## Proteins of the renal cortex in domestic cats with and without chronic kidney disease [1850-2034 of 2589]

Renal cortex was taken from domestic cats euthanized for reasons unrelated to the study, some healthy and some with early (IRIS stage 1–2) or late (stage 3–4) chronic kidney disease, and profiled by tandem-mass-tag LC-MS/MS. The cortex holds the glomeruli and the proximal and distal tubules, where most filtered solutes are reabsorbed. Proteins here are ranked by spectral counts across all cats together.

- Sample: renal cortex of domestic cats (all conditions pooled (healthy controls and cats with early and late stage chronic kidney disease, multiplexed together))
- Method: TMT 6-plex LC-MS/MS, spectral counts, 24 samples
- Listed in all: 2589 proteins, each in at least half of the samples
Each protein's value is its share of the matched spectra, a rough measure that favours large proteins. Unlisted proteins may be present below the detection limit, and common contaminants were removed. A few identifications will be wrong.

| gene | accession | protein name | amount (ppm) | found in |
| --- | --- | --- | --- | --- |
| AIP | A0ABI7YWV5 | peptidylprolyl isomerase | 97 | 23/24 |
| EIF4G2 | A0ABI7YNH9 | Eukaryotic translation initiation factor 4 gamma 2 | 97 | 19/24 |
| SELENOO | A0ABI7ZX50 | Selenoprotein O | 97 | 20/24 |
| GTF2I | A0ABI7YDT9 | General transcription factor IIi | 97 | 20/24 |
| OTUB1 | A0ABI8AJF0 | Ubiquitin thioesterase | 97 | 23/24 |
| PSPH | A0ABI7XMX9 | Phosphoserine phosphatase | 97 | 21/24 |
| METTL7A | A0ABI8ADC6 | Methyltransferase type 11 domain-containing protein | 97 | 24/24 |
| RBKS | A0ABI7X180 | Ribokinase | 97 | 24/24 |
| ACTG1 | A0ABI7ZKP1 | Actin gamma 1 | 96 | 24/24 |
| ERO1A | A0ABI7WGJ7 | ERO1-like protein alpha | 96 | 22/24 |
| SELENOF | A0ABI7YRJ7 | Selenoprotein F | 96 | 24/24 |
| SMPD2 | A0ABI7VWU4 | sphingomyelin phosphodiesterase | 96 | 23/24 |
| PEA15 | A0ABI7WXR1 | Astrocytic phosphoprotein PEA-15 | 96 | 22/24 |
| THYN1 | A0ABI7XBA0 | Thymocyte nuclear protein 1 | 96 | 20/24 |
| ASPA | A0ABI7ZW34 | Aspartoacylase | 96 | 19/24 |
| USP4 | A0ABI7ZS86 | Ubiquitin carboxyl-terminal hydrolase | 95 | 20/24 |
| SPP1 | A0ABI7YLQ3 | Secreted phosphoprotein 1 | 95 | 23/24 |
| ARMT1 | A0ABI7Y3S6 | Sugar phosphate phosphatase | 94 | 23/24 |
| COQ8A | A0ABI7WZK6 | Atypical kinase COQ8A, mitochondrial | 93 | 23/24 |
| EPS15L1 | A0ABI8AP85 | Epidermal growth factor receptor pathway substrate 15 like 1 | 93 | 23/24 |
| SPP2 | A0ABI8A913 | Secreted phosphoprotein 24 | 93 | 23/24 |
| A0A291NHF5 | A0A291NHF5 | IgG constant region | 93 | 24/24 |
| A0ABI7ZFL7 | A0ABI7ZFL7 | Dolichol-phosphate mannosyltransferase subunit 1 | 93 | 21/24 |
| VPS36 | A0ABI7Y0K7 | Vacuolar protein-sorting-associated protein 36 | 93 | 18/24 |
| NDUFB4 | A0ABI7YHT9 | NADH dehydrogenase [ubiquinone] 1 beta subcomplex subunit 4 | 93 | 24/24 |
| VPS13C | A0ABI7ZRU8 | Vacuolar protein sorting 13 homolog C | 93 | 19/24 |
| CLEC16A | A0ABI7W9D2 | C-type lectin domain containing 16A | 93 | 22/24 |
| AMN | A0ABI7X4K0 | Protein amnionless | 93 | 24/24 |
| RHCG | A0ABI7XR08 | Ammonium transporter Rh type C | 92 | 24/24 |
| RPS20 | A0ABI7XY48 | Ribosomal protein S20 | 92 | 20/24 |
| FOLR1 | A0ABI8A8Z9 | Folate receptor-like domain-containing protein | 92 | 23/24 |
| PRKAR2B | A0ABI7XAI9 | Cyclic nucleotide-binding domain-containing protein | 92 | 23/24 |
| TXNDC12 | A0ABI7YSH7 | Thioredoxin domain-containing protein 12 | 92 | 19/24 |
| AFDN | A0ABI7ZT48 | Afadin, adherens junction formation factor | 92 | 24/24 |
| WASHC5 | A0ABI7YX44 | WASH complex subunit 5 | 92 | 20/24 |
| PVALB | P80079 | Parvalbumin alpha | 92 | 14/24 |
| TUBB6 | A0ABI7W9I9 | Tubulin beta chain | 92 | 22/24 |
| CARHSP1 | A0ABI7WNV9 | CSD domain-containing protein | 92 | 21/24 |
| MIEN1 | A0ABI7Z7D0 | Migration and invasion enhancer 1 | 92 | 22/24 |
| FLAI-K | A0A516V1B4 | MHC class I antigen | 92 | 24/24 |
| PPP3CA | A0ABI7YKJ5 | Serine/threonine-protein phosphatase | 92 | 22/24 |
| VTA1 | A0ABI7WS36 | Vesicle trafficking 1 | 92 | 18/24 |
| A0ABI7ZRE6 | A0ABI7ZRE6 | Large ribosomal subunit protein mL49 | 92 | 21/24 |
| A0ABI7YNF9 | A0ABI7YNF9 | MLLT6, PHD finger containing | 92 | 23/24 |
| VBP1 | A0ABI7VUC2 | Prefoldin subunit 3 | 92 | 22/24 |
| THUMPD1 | A0ABI7YZD9 | THUMP domain-containing protein | 92 | 23/24 |
| A0ABI7X8P1 | A0ABI7X8P1 | 3-dehydrosphinganine reductase | 92 | 19/24 |
| SH3GLB2 | A0ABI8AJJ3 | BAR domain-containing protein | 92 | 20/24 |
| GRB10 | A0ABI7X492 | Growth factor receptor bound protein 10 | 91 | 21/24 |
| A9NJ73 | A9NJ73 | lysozyme | 91 | 22/24 |
| PAFAH1B2 | A0ABI8AD62 | Platelet-activating factor acetylhydrolase IB subunit alpha2 | 91 | 18/24 |
| CHMP5 | A0ABI7XA49 | Charged multivesicular body protein 5 | 91 | 21/24 |
| LPCAT1 | A0ABI7VPJ7 | Lysophosphatidylcholine acyltransferase 1 | 91 | 19/24 |
| LRRK2 | A0ABI7Z8W9 | non-specific serine/threonine protein kinase | 91 | 20/24 |
| SMC3 | A0ABI7W0R9 | Structural maintenance of chromosomes protein | 90 | 20/24 |
| PPP6R3 | A0ABI8APV4 | Protein phosphatase 6 regulatory subunit 3 | 90 | 21/24 |
| ETFRF1 | A0ABI7XVA7 | Complex 1 LYR protein domain-containing protein | 90 | 24/24 |
| HMGB2 | A0ABI7ZNP3 | High mobility group protein B2 | 90 | 24/24 |
| MTX3 | A0ABI7YRI6 | Metaxin | 89 | 24/24 |
| CAB39 | A0ABI7ZL62 | Calcium binding protein 39 | 89 | 22/24 |
| LOC123382514 | A0ABI8AIV5 | Docosahexaenoic acid omega-hydroxylase CYP4F3-like | 89 | 24/24 |
| ANK1 | A0ABI8A0S6 | Ankyrin 1 | 89 | 20/24 |
| ATPAF1 | A0ABI8AAA8 | ATP synthase mitochondrial F1 complex assembly factor 1 | 89 | 23/24 |
| CPT2 | A0ABI7XJM3 | Ubiquitin-like modifier-activating enzyme ATG7 | 89 | 24/24 |
| DUSP3 | A0ABI7YGV1 | Dual specificity protein phosphatase | 89 | 22/24 |
| ENDOD1 | A0ABI7XBC2 | Endonuclease domain containing 1 | 89 | 24/24 |
| EMC3 | A0ABI7WZW1 | ER membrane protein complex subunit 3 | 89 | 22/24 |
| FCGRT | A0ABI7ZP68 | IgG receptor FcRn large subunit p51 | 88 | 22/24 |
| ARPC3 | A0ABI7WY44 | Actin-related protein 2/3 complex subunit 3 | 88 | 24/24 |
| ABHD5 | A0ABI7VPQ4 | EF-hand domain-containing protein | 88 | 22/24 |
| LOC101081885 | A0ABI7VYN0 | C-type lectin domain-containing protein | 88 | 23/24 |
| NUDT21 | A0ABI7W0Y5 | Cleavage and polyadenylation specificity factor subunit 5 | 88 | 21/24 |
| LSM8 | A0ABI7W4E7 | U6 snRNA-associated Sm-like protein LSm8 | 88 | 23/24 |
| OSGEP | A0ABI7XE95 | N(6)-L-threonylcarbamoyladenine synthase | 88 | 22/24 |
| GFER | A0ABI7W9Q8 | Sulfhydryl oxidase | 88 | 24/24 |
| PAPLN | A0ABI7ZKJ8 | Papilin, proteoglycan like sulfated glycoprotein | 88 | 21/24 |
| SEC11A | A0ABI7YVE0 | Signal peptidase complex catalytic subunit SEC11 | 88 | 23/24 |
| RPL36AL | A0ABI7Y9U9 | Ribosomal protein L36a | 88 | 23/24 |
| TM9SF3 | A0ABI7WYQ7 | Transmembrane 9 superfamily member | 88 | 20/24 |
| A0ABI8AD55 | A0ABI8AD55 | Solute carrier family 26 member 6 | 88 | 21/24 |
| SDCBP | A0ABI7WBG1 | PDZ domain-containing protein | 88 | 21/24 |
| USP24 | A0ABI7ZRG4 | ubiquitinyl hydrolase 1 | 87 | 21/24 |
| HINT1 | A0ABI7YCM6 | Histidine triad nucleotide binding protein 1 | 87 | 20/24 |
| MRPS22 | A0ABI7XTS0 | Mitochondrial ribosomal protein S22 | 87 | 20/24 |
| ADPRS | A0ABI7ZRU0 | ADP-ribosylhydrolase ARH3 | 87 | 22/24 |
| A0ABI7XAB1 | A0ABI7XAB1 | C-X9-C motif containing 1 | 87 | 23/24 |
| ENY2 | A0ABI7WH25 | Transcription and mRNA export factor ENY2 | 87 | 22/24 |
| WARS2 | A0ABI7Z8J9 | tryptophan--tRNA ligase | 87 | 19/24 |
| TBL1XR1 | A0ABI7YE82 | TBL1X receptor 1 | 86 | 19/24 |
| LMOD1 | A0ABI7W838 | WH2 domain-containing protein | 86 | 18/24 |
| EPS15 | A0ABI7Z131 | Epidermal growth factor receptor pathway substrate 15 | 85 | 18/24 |
| ABHD16A | A0ABI7ZHX2 | Phosphatidylserine lipase ABHD16A | 85 | 18/24 |
| LSM7 | A0ABI7YHN9 | LSM7 homolog, U6 small nuclear RNA and mRNA degradation associated | 85 | 22/24 |
| ZMPSTE24 | A0ABI8AC98 | CAAX prenyl protease | 85 | 23/24 |
| SYNE2 | A0ABI7ZTI8 | Spectrin repeat containing nuclear envelope protein 2 | 85 | 19/24 |
| SLC13A3 | A0ABI7YKD9 | Solute carrier family 13 member 3 | 85 | 22/24 |
| C20orf27 | A0ABI7Y9K6 | Bis(5'-adenosyl)-triphosphatase | 85 | 24/24 |
| ATP6V1G1 | A0ABI7X3Z3 | V-type proton ATPase subunit G | 85 | 24/24 |
| NDUFV3 | A0ABI7ZLT0 | NADH dehydrogenase [ubiquinone] flavoprotein 3, mitochondrial | 84 | 23/24 |
| A0ABI7YHF5 | A0ABI7YHF5 | Mitochondrial ribosomal protein L39 | 84 | 18/24 |
| SARNP | A0ABI7ZEJ0 | SAP domain-containing protein | 84 | 21/24 |
| TOR1AIP1 | A0ABI7WCU7 | Torsin-1A-interacting protein 1 | 84 | 20/24 |
| ENG | A0ABI8ALR9 | Endoglin | 84 | 22/24 |
| FDXR | A0ABI8AL56 | NADPH:adrenodoxin oxidoreductase, mitochondrial | 84 | 19/24 |
| MT-ND4 | P48916 | NADH-ubiquinone oxidoreductase chain 4 | 84 | 22/24 |
| ARFGAP3 | A0ABI7Y6S8 | ADP-ribosylation factor GTPase-activating protein 3 | 84 | 22/24 |
| OSBPL1A | A0ABI7WE52 | Oxysterol-binding protein | 84 | 22/24 |
| A0ABI8A561 | A0ABI8A561 | Mitochondrial ribosomal protein L48 | 84 | 20/24 |
| LMF2 | A0ABI7Z643 | Lipase maturation factor | 84 | 22/24 |
| H2AZ2 | A0ABI7Y3M9 | Histone H2A | 84 | 24/24 |
| NDUFB3 | A0ABI8A0X7 | NADH dehydrogenase [ubiquinone] 1 beta subcomplex subunit 3 | 84 | 23/24 |
| SRRT | A0ABI7W8R1 | Arsenite-resistance protein 2 | 84 | 23/24 |
| CZIB | A0ABI7YPF8 | Density-regulated protein | 83 | 17/24 |
| NEB | A0ABI7YAZ2 | SH3 domain-containing protein | 83 | 21/24 |
| HMBS | D3W810 | Porphobilinogen deaminase | 83 | 22/24 |
| NOP56 | A0ABI7Z0S6 | Nucleolar protein 56 | 83 | 20/24 |
| SIRT3 | A0ABI7W4V8 | Deacetylase sirtuin-type domain-containing protein | 83 | 18/24 |
| NUP93 | A0ABI7W4L6 | Nuclear pore complex protein Nup93 | 83 | 20/24 |
| GCLC | A0ABI7ZAQ6 | Glutamate--cysteine ligase | 83 | 18/24 |
| COL4A5 | A0ABI7XRG3 | Collagen IV NC1 domain-containing protein | 82 | 21/24 |
| TOM1L2 | A0ABI8AER0 | Target of myb1 like 2 membrane trafficking protein | 81 | 21/24 |
| MPRIP | A0ABI7YER9 | PH domain-containing protein | 81 | 23/24 |
| TMX3 | A0ABI7X3V7 | protein disulfide-isomerase | 80 | 23/24 |
| AGPAT3 | A0ABI7XNE8 | Phospholipid/glycerol acyltransferase domain-containing protein | 80 | 20/24 |
| DENND10 | A0ABI7WSL8 | DENN domain containing 10 | 80 | 24/24 |
| NUMB | A0ABI7ZKK3 | Protein numb homolog | 80 | 18/24 |
| MCTS1 | A0ABI7VVG5 | PUA domain-containing protein | 80 | 21/24 |
| A0ABI7YHM0 | A0ABI7YHM0 | RAB5C, member RAS oncogene family | 80 | 24/24 |
| EFHD2 | A0ABI8AK86 | EF-hand domain-containing protein | 79 | 21/24 |
| CTC1 | A0ABI8AJV6 | CST complex subunit CTC1 | 79 | 23/24 |
| EIF2A | A0ABI7WQC4 | Eukaryotic translation initiation factor 2A | 79 | 20/24 |
| SEPTIN8 | A0ABI7ZP90 | Septin-type G domain-containing protein | 79 | 21/24 |
| UFL1 | A0ABI7WWA1 | E3 UFM1-protein ligase 1 | 79 | 18/24 |
| NUDT16 | A0ABI7ZD74 | U8 snoRNA-decapping enzyme | 79 | 18/24 |
| PLLP | A0ABI7VYJ0 | Plasmolipin | 79 | 20/24 |
| CLASP2 | A0ABI7WBB5 | TOG domain-containing protein | 79 | 19/24 |
| IDI1 | A0ABI7YN79 | isopentenyl-diphosphate Delta-isomerase | 79 | 19/24 |
| CD38 | A0ABI7YHT3 | ADP-ribosyl cyclase/cyclic ADP-ribose hydrolase 1 | 78 | 20/24 |
| SMCO3 | A0ABI7ZVH3 | Single-pass membrane protein with coiled-coil domains 3 | 78 | 18/24 |
| MBOAT7 | A0ABI8AN38 | Leukocyte receptor cluster member 4 | 78 | 18/24 |
| MYO1B | A0ABI7ZRF9 | Myosin IB | 78 | 17/24 |
| RAB3GAP1 | A0ABI7YCG6 | Rab3 GTPase-activating protein catalytic subunit | 78 | 17/24 |
| C1orf50 | A0ABI8AH80 | DUF2452 domain-containing protein | 78 | 19/24 |
| RAB3GAP2 | A0ABI7W399 | RAB3 GTPase activating non-catalytic protein subunit 2 | 78 | 17/24 |
| FNDC3A | A0ABI7Z4H6 | Fibronectin type-III domain-containing protein | 77 | 18/24 |
| MARS2 | A0ABI7YG06 | Methionine--tRNA ligase, mitochondrial | 76 | 22/24 |
| DYNLL1 | A0ABI8A1F5 | Dynein light chain | 76 | 24/24 |
| TSPAN1 | A0ABI8A6H9 | Tetraspanin | 76 | 24/24 |
| SEC62 | A0ABI7WXS6 | Translocation protein SEC62 | 76 | 24/24 |
| PDCD5 | A0ABI7W7V1 | Programmed cell death 5 | 76 | 24/24 |
| UCHL5 | A0ABI7Y4R4 | Ubiquitin carboxyl-terminal hydrolase | 76 | 22/24 |
| PURB | A0ABI7XAG7 | Purine rich element binding protein B | 76 | 21/24 |
| SLC1A5 | M3W4L0 | Amino acid transporter | 76 | 20/24 |
| APOA2 | A0ABI7XX38 | Apolipoprotein A-II | 76 | 20/24 |
| CDK5RAP3 | A0ABI8AJ81 | CDK5 regulatory subunit associated protein 3 | 76 | 20/24 |
| ANKS1A | A0ABI8A7W1 | Ankyrin repeat and sterile alpha motif domain containing 1A | 75 | 21/24 |
| SMU1 | A0ABI7X9K9 | WD40 repeat-containing protein SMU1 | 75 | 20/24 |
| C11orf97 | A0ABI7YHM3 | FeS cluster biogenesis domain-containing protein | 75 | 22/24 |
| LOC101085428 | A0ABI7WAM4 | Sushi domain-containing protein | 75 | 20/24 |
| SNX18 | A0ABI7XP75 | Sorting nexin 18 | 75 | 21/24 |
| CDH6 | A0ABI7ZUF8 | Cadherin-6 | 75 | 22/24 |
| BDH1 | A0ABI7XA18 | D-beta-hydroxybutyrate dehydrogenase, mitochondrial | 75 | 20/24 |
| WASHC1 | A0ABI7Z118 | WASH complex subunit 1 | 75 | 19/24 |
| WDFY1 | A0ABI7ZIZ5 | FYVE-type domain-containing protein | 75 | 18/24 |
| MBNL1 | A0ABI7WYG6 | C3H1-type domain-containing protein | 75 | 21/24 |
| PDZK1IP1 | A0ABI7YMN2 | PDZK1-interacting protein 1 | 75 | 21/24 |
| RMND1 | A0ABI7Y338 | DUF155 domain-containing protein | 75 | 19/24 |
| FRZB | A0ABI7YYT0 | Insulin-like growth factor-binding protein 2 | 75 | 22/24 |
| POLDIP2 | A0ABI8A3A0 | ApaG domain-containing protein | 75 | 22/24 |
| LARS2 | A0ABI8AK45 | leucine--tRNA ligase | 75 | 21/24 |
| ACBD5 | A0ABI7YUG8 | Acyl-CoA-binding domain-containing protein 5 | 75 | 20/24 |
| GOSR1 | A0ABI8A7X1 | Golgi SNAP receptor complex member 1 | 75 | 20/24 |
| CDV3 | A0ABI8A2U5 | CDV3 homolog | 74 | 18/24 |
| RAB3IL1 | A0ABI7ZVQ7 | GDP/GTP exchange factor Sec2 N-terminal domain-containing protein | 74 | 17/24 |
| PPP2R5E | A0ABI7ZHD1 | Serine/threonine-protein phosphatase 2A 56 kDa regulatory subunit | 74 | 18/24 |
| FUCA2 | A0ABI7WXS8 | Alpha-L-fucosidase | 74 | 17/24 |
| DCUN1D1 | A0ABI7YZC9 | DCN1-like protein | 74 | 19/24 |
| BTF3L4 | A0ABI7YSI8 | Transcription factor BTF3 | 74 | 19/24 |
| SLC16A4 | A0ABI7ZGA7 | Solute carrier family 16 member 4 | 74 | 18/24 |
| MRPL11 | A0ABI8AS49 | Large ribosomal subunit protein uL11m | 74 | 20/24 |
| A0ABI7ZM17 | A0ABI7ZM17 | Translation initiation factor eIF2B subunit alpha | 74 | 18/24 |
| PTK2 | A0ABI7WG58 | Focal adhesion kinase 1 | 73 | 16/24 |
| LSM6 | A0ABI7YRH7 | Sm domain-containing protein | 73 | 17/24 |
| DAZAP1 | A0ABI8A1P6 | RRM domain-containing protein | 72 | 18/24 |
| STX12 | A0ABI7YZ35 | t-SNARE coiled-coil homology domain-containing protein | 72 | 24/24 |